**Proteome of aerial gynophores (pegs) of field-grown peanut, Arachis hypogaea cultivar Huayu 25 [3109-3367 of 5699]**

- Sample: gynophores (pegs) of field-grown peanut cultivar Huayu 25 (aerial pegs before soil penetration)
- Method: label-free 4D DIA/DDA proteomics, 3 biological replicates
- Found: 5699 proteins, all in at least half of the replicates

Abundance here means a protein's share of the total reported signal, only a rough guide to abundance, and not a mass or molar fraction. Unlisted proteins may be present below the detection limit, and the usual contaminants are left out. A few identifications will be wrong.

Rank	Gene	Accession	Description	Abundance (ppm)
3109	Ahy_A01g000131	A0A445EJF6	Xyloglucan xylosyltransferase(predicted)	18
3110	Ahy_B09g096744	A0A444XM16	Cysteine synthase	18
3111	Ahy_A03g015536	A0A445E123	Xyloglucan endotransglucosylase/hydrolase	18
3112	Ahy_A01g002764	A0A445ERB8	Transaldolase	18
3113	Ahy_B01g056605	A0A445AZ87	Pentatricopeptide repeat-containing protein PNM1, mitochondrial(predicted)	18
3114	Ahy_A01g003108	A0A445ES73	Ras-related protein Rab-6A(predicted)	18
3115	Ahy_A03g013945	A0A445DWR8	Cell division cycle protein 48-like isoform A(predicted)	18
3116	Ahy_A04g017093	A0A445D9Y6	beta-mannosyltransferase 1(predicted)	18
3117	Ahy_A05g024560	A0A444Z8T6	MSP domain-containing protein	18
3118	Ahy_Scaffold5g107800	A0A444WQ74	Aldehyde dehydrogenase(predicted)	18
3119	Ahy_B06g081723	A0A444YLU3	STI1 domain-containing protein(predicted)	18
3120	Ahy_A09g045325	A0A445BM58	Protein TRIGALACTOSYLDIACYLGLYCEROL 4, chloroplastic(predicted)	18
3121	Ahy_B03g067726	A0A445A7L2	Calcium-binding EF-hand protein(predicted)	18
3122	Ahy_A06g026968	A0A444YI73	CUGBP Elav-like family member 5(predicted)	18
3123	Ahy_A05g022140	A0A445CZT0	Fatty acid desaturase(predicted)	18
3124	Ahy_B10g100545	A0A444WX35	Lipase_GDSL domain-containing protein	18
3125	Ahy_A10g051229	A0A445BC11	101 kDa malaria antigen(predicted)	18
3126	Ahy_B10g100449	A0A444WWK0	DUF642 family protein(predicted)	18
3127	Ahy_A01g001070	A0A445ELY8	Aldedh domain-containing protein	18
3128	Ahy_B03g063337	A0A444ZWW0	D-fructose-1,6-bisphosphate 1-phosphohydrolase	18
3129	Ahy_B04g073721	A0A444ZR97	ABC transporter domain-containing protein	18
3130	Ahy_B03g068763	A0A445AAY3	Aspartokinase	18
3131	Ahy_A05g023106	A0A445D2X9	Arf-GAP domain-containing protein	18
3132	Ahy_A02g005431	A0A445E755	Methionine aminopeptidase	18
3133	Ahy_A02g009581	A0A445EHG4	tRNA-5-taurinomethyluridine 2-sulfurtransferase	18
3134	Ahy_A02g005795	A0A445E7W7	Structure-specific endonuclease subunit SLX1(predicted)	18
3135	Ahy_A03g015897	A0A445E1S7	Protein EXORDIUM-like 3 (Fragment)(predicted)	18
3136	Ahy_A08g039735	A0A445BX45	NADH:ubiquinone reductase (non-electrogenic)	18
3137	Ahy_B03g063310	A0A444ZXA9	Shikimate_dh_N domain-containing protein(predicted)	18
3138	Ahy_B01g051596	A0A445AMC5	Trans-cinnamate 4-monooxygenase(predicted)	18
3139	Ahy_A09g042176	A0A445BF02	Reticulon-like protein	18
3140	Ahy_B06g079927	A0A444YGJ7	GB1/RHD3-type G domain-containing protein	18
3141	Ahy_A06g026551	A0A445CKU8	Aamy domain-containing protein	18
3142	Ahy_B09g099552	A0A444XU27	CobW C-terminal domain-containing protein	18
3143	Ahy_A03g010763	A0A445DNF3	T-complex protein 1 subunit delta	18
3144	Ahy_A03g010419	A0A445DM54	DNA helicase	18
3145	Ahy_B07g088373	A0A444YED8	Alcohol dehydrogenase-like 7 isoform A(predicted)	18
3146	Ahy_B09g095493	A0A444XEA4	PKS_ER domain-containing protein	18
3147	Ahy_A04g017867	A0A445DCB3	ELMO domain-containing protein	18
3148	Ahy_B05g077921	A0A444Z5W7	Ribosomal_L16 domain-containing protein	17
3149	Ahy_A09g044234	A0A445BJR0	Fe2OG dioxygenase domain-containing protein	17
3150	Ahy_A06g028282	A0A444YPU8	Peptidyl-prolyl cis-trans isomerase	17
3151	Ahy_A05g023597	A0A445D3W4	SufE-like protein 1, chloroplastic/mitochondrial(predicted)	17
3152	Ahy_A09g044815	A0A445BKW2	Usp domain-containing protein	17
3153	Ahy_B03g062363	A0A444ZU42	Guanosine nucleotide diphosphate dissociation inhibitor	17
3154	Ahy_B10g101154	A0A444WYV7	Lipase_GDSL domain-containing protein	17
3155	Ahy_A06g026891	A0A445CLY7	Glutamine amidotransferase type-2 domain-containing protein	17
3156	Ahy_B06g082561	A0A444YNQ3	Histidine--tRNA ligase	17
3157	Ahy_A06g027064	A0A445CMK2	Pectinesterase	17
3158	Ahy_B02g061167	A0A445AKE4	RpmB(predicted)	17
3159	Ahy_A03g016326	A0A445E2W4	DNA helicase	17
3160	Ahy_A03g016214	A0A445E2K3	myosin-9 isoform X2(predicted)	17
3161	Ahy_B03g068549	A0A445AA30	ArsA_ATPase domain-containing protein	17
3162	Ahy_A01g001027	A0A445ELU7	Bet_v_1 domain-containing protein	17
3163	Ahy_A02g006273	A0A445E983	Epimerase domain-containing protein	17
3164	Ahy_A01g000631	A0A445EKQ9	Endoglucanase	17
3165	Ahy_A09g041702	A0A445BDI1	Fe2OG dioxygenase domain-containing protein	17
3166	Ahy_B08g093316	A0A444Y5S7	Peroxidase	17
3167	MAPK13	A0A445E4F4	Mitogen-activated protein kinase	17
3168	Ahy_B06g082057	A0A444YMN5	TPR_REGION domain-containing protein	17
3169	Ahy_A07g036088	A0A445CF72	Carboxyl-terminal peptidase(predicted)	17
3170	Ahy_A01g003312	A0A445ESQ1	lysosomal Pro-X carboxypeptidase(predicted)	17
3171	Ahy_B01g056470	A0A445AYY7	Signal recognition particle 19 kDa protein(predicted)	17
3172	Ahy_A04g020960	A0A445DIZ1	Epimerase domain-containing protein	17
3173	Ahy_A01g001997	A0A445EQ51	ABC transporter F family member 4(predicted)	17
3174	Ahy_B01g056586	A0A445AZ90	Isoaspartyl peptidase/L-asparaginase(predicted)	17
3175	Ahy_A08g037945	A0A445BS73	AAA domain-containing protein	17
3176	Ahy_A02g009848	A0A445EIJ3	Ribosomal protein L46(predicted)	17
3177	Ahy_A09g042924	A0A445BH35	UTP--glucose-1-phosphate uridylyltransferase-like(predicted)	17
3178	Ahy_B10g100602	A0A444WX31	Cellulose synthase	17
3179	Ahy_B10g106173	A0A444XA21	HpcH_HpaI domain-containing protein	17
3180	Ahy_A07g031627	A0A445C4H6	ML domain-containing protein	17
3181	Ahy_B01g055311	A0A445AVY5	Purple acid phosphatase	17
3182	Ahy_B01g052747	A0A445AQC1	Lipase_3 domain-containing protein	17
3183	Ahy_A05g021767	A0A445CYE0	Glycosyltransferase	17
3184	Ahy_B10g105933	A0A444X989	Tryptophan synthase	17
3185	Ahy_B03g067482	A0A445A708	Carboxypeptidase	17
3186	Ahy_B01g055213	A0A445AVJ8	VAMP-like protein YKT61(predicted)	17
3187	Ahy_A07g032217	A0A444YCC5	Glutamate decarboxylase	17
3188	Ahy_B03g062404	A0A444ZU45	Tr-type G domain-containing protein	17
3189	Ahy_B03g062379	A0A444ZUF1	TPR repeat-containing thioredoxin TDX(predicted)	17
3190	Ahy_A09g042478	A0A445BFZ9	Pre-mRNA cleavage factor Im 25 kDa subunit	17
3191	Ahy_A05g024493	A0A445D5W3	peroxisomal adenine nucleotide carrier 1(predicted)	17
3192	Ahy_B08g088991	A0A444XXG6	ATP:AMP phosphotransferase	17
3193	Ahy_A03g015410	A0A445E0J3	protein THYLAKOID FORMATION1, chloroplastic-like(predicted)	17
3194	Ahy_A06g026813	A0A445CLS5	S-formylglutathione hydrolase	17
3195	Ahy_B05g078854	A0A444Z8F8	Dynamin-type G domain-containing protein(predicted)	17
3196	Ahy_A03g016744	A0A445E470	zf-Tim10_DDP domain-containing protein	17
3197	Ahy_A06g025861	A0A445CIW5	WD_REPEATS_REGION domain-containing protein	17
3198	Ahy_A04g021584	A0A445DKW0	Methionine aminopeptidase 2	17
3199	Ahy_A02g008160	A0A445EEF2	Putative very-long-chain 3-oxoacyl-CoA reductase(predicted)	17
3200	Ahy_A03g012068	A0A445DSH5	Protein BOLA2(predicted)	17
3201	Ahy_A09g043400	A0A445BI49	Methyltransferase	17
3202	Ahy_A06g030345	A0A445CVZ6	Sulfite oxidase isoform B(predicted)	17
3203	Ahy_A07g031231	A0A445C382	AAI domain-containing protein	17
3204	Ahy_A05g024655	A0A445D6B6	2-C-methyl-D-erythritol 2,4-cyclodiphosphate synthase	17
3205	Ahy_B01g051378	A0A445ALN6	Phospholipase D	16
3206	Ahy_A08g040956	A0A444XX90	vacuolar protein sorting-associated protein 20 homolog 2-like(predicted)	16
3207	Ahy_A04g018037	A0A445DCM5	DYW_deaminase domain-containing protein	16
3208	Ahy_B01g051950	A0A445AN54	RRM domain-containing protein	16
3209	Ahy_Scaffold1g107092	A0A444WUE9	Palmitoyl-protein thioesterase 1(predicted)	16
3210	Ahy_A02g006244	A0A445E965	DUF1499 family protein(predicted)	16
3211	Ahy_A09g043034	A0A445BHE3	Acid phosphatase 1(predicted)	16
3212	Ahy_A05g022131	A0A445CZM2	Putative transferase for other substituted phosphate groups(predicted)	16
3213	Ahy_A07g032198	A0A445C6D7	Arf/Sar family(predicted)	16
3214	Ahy_A07g036942	A0A445CHG4	Glutathione s-transferase(predicted)	16
3215	Ahy_A03g012295	A0A445DT01	Patellin-3 (Fragment)(predicted)	16
3216	Ahy_A07g031494	A0A445C443	RRM domain-containing protein	16
3217	Ahy_B03g067633	A0A445A7F8	Epimerase domain-containing protein(predicted)	16
3218	Ahy_B01g051876	A0A445AMZ7	RW1-like protein, putative(predicted)	16
3219	Ahy_A03g011405	A0A445DQM7	Histone acetyltransferase	16
3220	Ahy_A09g046218	A0A445BP91	Transmembrane protein, putative(predicted)	16
3221	Ahy_A07g031588	A0A445C4J1	SHSP domain-containing protein	16
3222	Ahy_B01g055603	A0A445AWL3	Pectate_lyase_3 domain-containing protein	16
3223	Ahy_A04g021608	A0A445DLA4	Protein argonaute 4A(predicted)	16
3224	Ahy_A07g036140	A0A445CFB0	Vicianin hydrolase (Fragment)(predicted)	16
3225	Ahy_B08g090660	A0A444Y0C8	60S ribosomal protein L7-1 (Fragment)(predicted)	16
3226	Ahy_A08g037585	A0A445BR86	V-type proton ATPase subunit a	16
3227	Ahy_A06g026591	A0A445CL16	GRF-type domain-containing protein	16
3228	Ahy_B06g081207	A0A444YKH7	Aldo_ket_red domain-containing protein	16
3229	Ahy_A05g023847	A0A444YY82	ABC transporter domain-containing protein	16
3230	Ahy_A09g041516	A0A445BD44	Putative ureidoglycolate hydrolase(predicted)	16
3231	Ahy_A01g004202	A0A445EV89	HIT domain-containing protein	16
3232	Ahy_A02g005308	A0A445E689	Peptidyl-prolyl cis-trans isomerase	16
3233	Ahy_Scaffold6g107945	A0A444WP85	Putative benzil reductase ((S)-benzoin forming)(predicted)	16
3234	Ahy_B05g079303	A0A444Z9J1	gamma carbonic anhydrase 1, mitochondrial(predicted)	16
3235	Ahy_B03g067583	A0A445A773	Bet_v_1 domain-containing protein	16
3236	Ahy_B09g096399	A0A444XKJ4	Presequence protease 1/mitochondrial	16
3237	Ahy_A08g040112	A0A445BYV3	BURP domain-containing protein	16
3238	Ahy_A07g036504	A0A445CGB9	Lectin_legB domain-containing protein	16
3239	Ahy_A07g031051	A0A445C2R6	50S ribosomal protein L3-2, chloroplastic (Fragment)(predicted)	16
3240	Ahy_A02g008888	A0A445EFF6	flowering locus K homology domain(predicted)	16
3241	Ahy_A10g047555	A0A445B2Y1	Clp R domain-containing protein	16
3242	Ahy_Scaffold1g106808	A0A444WSB9	NAD(P)H dehydrogenase (quinone)	16
3243	Ahy_B03g067567	A0A445A759	PKS_ER domain-containing protein	16
3244	Ahy_B07g088718	A0A444YFA4	Peptidylprolyl isomerase	16
3245	Ahy_A07g031744	A0A445C4U8	Bet_v_1 domain-containing protein	16
3246	Ahy_B06g080743	A0A444YJ32	DUF952 domain-containing(predicted)	16
3247	Ahy_B05g074966	A0A444Z087	Protein CASP	16
3248	Ahy_A07g032483	A0A445C769	AB hydrolase-1 domain-containing protein(predicted)	16
3249	Ahy_A05g023365	A0A445D3B2	Methyltransf_11 domain-containing protein	16
3250	Ahy_A01g004643	A0A445EWS2	40S ribosomal protein S8	16
3251	Ahy_B04g070768	A0A444ZIV6	YjbQ (Fragment)(predicted)	16
3252	Ahy_A07g031539	A0A445C4C4	MlaD domain-containing protein	16
3253	Ahy_B04g073386	A0A444ZQA9	Glycosyltransferase	16
3254	Ahy_B03g065876	A0A445A2K1	DFP domain-containing protein	16
3255	Ahy_A06g029061	A0A444YQS0	AP complex subunit sigma	16
3256	Ahy_A10g048728	A0A444X534	TPT domain-containing protein	16
3257	Ahy_B05g075683	A0A444Z1T3	Peptidase S59 domain-containing protein	16
3258	Ahy_A04g017760	A0A445DC24	UDPGT domain-containing protein	16
3259	Ahy_A07g032342	A0A445C6T5	Putative acyl-activating enzyme 5, peroxisomal(predicted)	16
3260	Ahy_B06g085423	A0A444YUG4	Serine/arginine-rich splicing factor RSZ21A (Fragment)(predicted)	16
3261	Ahy_A01g000701	A0A445EL40	Cytochrome b561 and DOMON domain-containing protein	16
3262	Ahy_A08g039737	A0A445BXE3	Hexosyltransferase	16
3263	Ahy_A03g015905	A0A445E1R3	UMP-CMP kinase	16
3264	Ahy_A05g024791	A0A445D6P9	Protein phosphatase methylesterase 1	16
3265	Ahy_A09g046414	A0A445BPQ0	Hexokinase	16
3266	Ahy_A07g035319	A0A445BSW9	ras-related protein RABA5b(predicted)	15
3267	Ahy_A08g040635	A0A444XYW6	Thionin-like protein(predicted)	15
3268	Ahy_A09g042507	A0A445BG73	Sec-independent protein translocase protein TATB, chloroplastic(predicted)	15
3269	Ahy_A06g028110	A0A445CQC8	1,4-alpha-glucan branching enzyme	15
3270	Ahy_A02g006168	A0A445E917	Abhydrolase_3 domain-containing protein	15
3271	Ahy_A08g040489	A0A445C009	Bet_v_1 domain-containing protein	15
3272	Ahy_A07g031133	A0A445C2Z9	GBF-interacting protein 1(predicted)	15
3273	Ahy_A03g010361	A0A445DMD3	Protein-methionine-S-oxide reductase	15
3274	Ahy_B04g070277	A0A444ZFY7	GFO_IDH_MocA domain-containing protein(predicted)	15
3275	Ahy_A07g036845	A0A445CH65	Cytochrome P450 72A68(predicted)	15
3276	Ahy_B03g061999	A0A444ZT10	Peptidylprolyl isomerase	15
3277	Ahy_B01g055185	A0A445AVI1	CYTOSOL_AP domain-containing protein	15
3278	Ahy_B06g080563	A0A444YIG7	AB hydrolase-1 domain-containing protein	15
3279	Ahy_A09g043258	A0A445BHX3	CYTB_NTER domain-containing protein	15
3280	Ahy_B01g052185	A0A445ANY9	C2 domain-containing protein	15
3281	Ahy_A07g032229	A0A445C6K6	DUF775 domain-containing protein	15
3282	Ahy_B10g102393	A0A444X1S1	Terpene cyclase/mutase family member	15
3283	Ahy_B06g079846	A0A444YGA2	Beta-galactosidase	15
3284	Ahy_A01g002572	A0A445EQX7	RmlD_sub_bind domain-containing protein	15
3285	Ahy_B01g055684	A0A445AWV4	Xyloglucan xylosyltransferase(predicted)	15
3286	Ahy_B03g064855	A0A445A0G0	PRKCSH domain-containing protein	15
3287	Ahy_A09g042321	A0A445BFI0	Abhydrolase_3 domain-containing protein	15
3288	Ahy_A09g044579	A0A445BKD9	Amidase domain-containing protein(predicted)	15
3289	Ahy_A09g041571	A0A445BD55	Protein-tyrosine-phosphatase PTP1 isoform A(predicted)	15
3290	Ahy_B03g065023	A0A445A0M9	Transmembrane protein(predicted)	15
3291	Ahy_B05g079223	A0A444Z9A4	Peptidyl-prolyl cis-trans isomerase	15
3292	Ahy_A07g032010	A0A445C5N4	SHSP domain-containing protein	15
3293	Ahy_A03g016046	A0A445E242	Glycerol-3-phosphate dehydrogenase	15
3294	Ahy_A03g015998	A0A445E1Y8	DYW_deaminase domain-containing protein(predicted)	15
3295	Ahy_A08g039659	A0A445BXG7	Beta-amylase	15
3296	Ahy_B10g101275	A0A444WZ21	Peroxidase	15
3297	Ahy_Scaffold1g107231	A0A444WUZ7	Transmembrane protein, putative(predicted)	15
3298	Ahy_B03g062490	A0A444ZUD1	Nxt3(predicted)	15
3299	Ahy_B04g068954	A0A444ZB75	t-SNARE coiled-coil homology domain-containing protein	15
3300	Ahy_A03g016544	A0A445E3L9	WD_REPEATS_REGION domain-containing protein	15
3301	Ahy_A03g010150	A0A445DLS9	Trafficking protein particle complex subunit	15
3302	Ahy_A07g033696	A0A445CA14	TPT domain-containing protein	15
3303	Ahy_B03g064756	A0A445A0D4	Obg-like ATPase 1	15
3304	Ahy_B03g067387	A0A445A6M2	Autophagy_act_C domain-containing protein	15
3305	Ahy_A03g012284	A0A445DT28	Ferrochelatase	15
3306	Ahy_B07g088270	A0A444YE21	Fe2OG dioxygenase domain-containing protein	15
3307	Ahy_B06g081871	A0A444YMG0	Putative tyrosine decarboxylase(predicted)	15
3308	Ahy_A03g010798	A0A445DNI6	Nucleoporin_N domain-containing protein	15
3309	Ahy_A01g004744	A0A445EX19	Peptidase_S9 domain-containing protein(predicted)	15
3310	Ahy_B06g085595	A0A444YV35	Inosine-5'-monophosphate dehydrogenase	15
3311	Ahy_B04g073625	A0A444ZR00	Bromo domain-containing protein(predicted)	15
3312	Ahy_B01g052269	A0A445AP00	Peptidase A1 domain-containing protein	15
3313	Ahy_A03g010423	A0A445DM94	cobW domain-containing protein	15
3314	Ahy_A02g005514	A0A445E6Y8	Acylphosphatase	15
3315	Ahy_A01g001332	A0A445EN83	DNA helicase	15
3316	Ahy_B05g079615	A0A444ZAC2	Glycosyltransferases	15
3317	Ahy_B04g070055	A0A444ZEG7	Saposin B-type domain-containing protein	15
3318	Ahy_A07g033501	A0A445C9N8	Methyltransferase	15
3319	Ahy_B04g070130	A0A444ZF05	Aldehyde dehydrogenase	15
3320	Ahy_B07g088732	A0A444YF90	Serine/threonine-protein phosphatase	15
3321	Ahy_B01g056735	A0A445AZE7	CCR4-NOT transcription complex subunit 3(predicted)	15
3322	Ahy_A06g026931	A0A445CM58	Endo/exonuclease/phosphatase domain-containing protein	15
3323	Ahy_B08g089009	A0A444XWF9	CBFD_NFYB_HMF domain-containing protein	15
3324	Ahy_A07g034437	A0A445CC29	DUF4091 domain-containing protein	15
3325	Ahy_A06g026145	A0A445CJH4	3Beta_HSD domain-containing protein	15
3326	Ahy_A04g020182	A0A444ZJ00	RPOLD domain-containing protein	15
3327	Ahy_A01g000240	A0A445EJV6	Ribosomal_L12 domain-containing protein	15
3328	Ahy_A10g050196	A0A445B8R8	Inositol-3-phosphate synthase	15
3329	Ahy_A02g007762	A0A445EDN7	Homoserine kinase	15
3330	Ahy_A05g024892	A0A445D712	NERD domain-containing protein	15
3331	Ahy_A02g008880	A0A445EFE7	Signal recognition particle 9 kDa protein	15
3332	Ahy_B03g064095	A0A444ZZ48	Theta class glutathione S-transferase(predicted)	15
3333	Ahy_A09g041961	A0A445BED2	TYR_PHOSPHATASE_2 domain-containing protein	15
3334	Ahy_B02g059270	A0A445AGB8	Glutathione S-transferase(predicted)	15
3335	Ahy_B04g068997	A0A444ZBC4	FHA domain-containing protein	15
3336	Ahy_A02g008556	A0A445EEM0	Calcium ion-binding protein(predicted)	15
3337	Ahy_A09g042305	A0A445BFF9	peroxisomal adenine nucleotide carrier 1(predicted)	15
3338	Ahy_Scaffold8g108428	A0A444WP03	Integral membrane HRF1 family protein(predicted)	15
3339	Ahy_B03g063644	A0A444ZY61	Pectinesterase	15
3340	Ahy_A05g023324	A0A444YZU3	AP complex subunit sigma	14
3341	Ahy_A09g042614	A0A445BGC9	Cytochrome P450 77A3(predicted)	14
3342	Ahy_A05g023683	A0A445D468	Alpha-galactosidase	14
3343	Ahy_A07g033495	A0A445C9I2	Protein EXORDIUM (Fragment)(predicted)	14
3344	Ahy_A06g028485	A0A445CR90	Xyloglucan endotransglucosylase/hydrolase	14
3345	Ahy_B03g062198	A0A444ZTH0	Fn3_like domain-containing protein	14
3346	Ahy_B06g079894	A0A444YGL4	flowering locus K homology domain(predicted)	14
3347	Ahy_A03g011044	A0A445DPE8	Bet_v_1 domain-containing protein	14
3348	Ahy_B10g100660	A0A444WXE9	NAD(+) diphosphatase	14
3349	Ahy_B09g095703	A0A444XFQ6	GPI transamidase component PIG-T	14
3350	Ahy_A04g020893	A0A445DIV4	Photosystem I reaction center subunit III	14
3351	Ahy_A07g031359	A0A445C3P5	Lipocln_cytosolic_FA-bd_dom domain-containing protein	14
3352	Ahy_B07g087464	A0A444YC79	Ras-related protein RHN1(predicted)	14
3353	Ahy_B03g061937	A0A444ZST1	Glutamine amidotransferase type-1 domain-containing protein	14
3354	Ahy_A03g011232	A0A445DQ44	DUF1716 domain-containing protein	14
3355	Ahy_A05g023640	A0A445D4K5	Glycoside hydrolase family 1 protein(predicted)	14
3356	Ahy_A01g000068	A0A445EJE0	HVA22-like protein	14
3357	Ahy_B02g058672	A0A445AF53	DUF1681 domain-containing protein	14
3358	Ahy_A02g006412	A0A445EA51	Cytochrome P450 83B1(predicted)	14
3359	Ahy_A09g046747	A0A445BQT1	DUF2470 domain-containing protein	14
3360	Ahy_A07g037272	A0A444Y3S9	Hexosyltransferase	14
3361	Ahy_A08g040492	A0A445BZD0	Bet_v_1 domain-containing protein	14
3362	Ahy_B03g062568	A0A444ZUI9	Protein HGH1 homolog	14
3363	Ahy_A07g033627	A0A445C9V0	30S ribosomal protein S13, chloroplastic(predicted)	14
3364	Ahy_B04g069788	A0A444ZDK8	Protein ROOT HAIR DEFECTIVE 3 homolog	14
3365	Ahy_A03g010611	A0A445DMW9	50S ribosomal protein L29, chloroplastic(predicted)	14
3366	Ahy_B01g056159	A0A445AY52	oligopeptide transporter 3(predicted)	14
3367	Ahy_A04g017081	A0A445D9U3	No exine formation protein(predicted)	14